## XP_020953078.1 NEDD8-conjugating enzyme Ubc12, Sus scrofa

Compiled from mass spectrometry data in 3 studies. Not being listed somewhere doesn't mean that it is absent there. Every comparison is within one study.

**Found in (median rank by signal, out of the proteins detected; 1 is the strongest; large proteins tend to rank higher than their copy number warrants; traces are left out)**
- muscle satellite cells; rank 810 of 2700 (1 study)
- heart; rank 940 of 1700 (1 study)
- skeletal muscle (thigh); rank 1100 of 1700 (1 study)
- skeletal muscle (upper arm); rank 1100 of 1600 (1 study)
- skeletal muscle; rank 1400 of 2100 (1 study)